puf60a Poly(U)-binding-splicing factor PUF60a isoform X3 in Danio rerio

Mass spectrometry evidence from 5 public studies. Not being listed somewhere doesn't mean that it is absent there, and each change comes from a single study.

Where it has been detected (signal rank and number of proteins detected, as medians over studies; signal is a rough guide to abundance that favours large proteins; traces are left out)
* PAC2 cells — no. 1200 of 6400 (1 study)
* endothelial cells — no. 1100 of 2000 (1 study)
* liver — no. 2300 of 5200 (1 study)
* larval trunk — no. 2600 of 5700 (1 study)
* atrium — no. 3100 of 5300 (1 study)
* ventricle — no. 3500 of 5000 (1 study)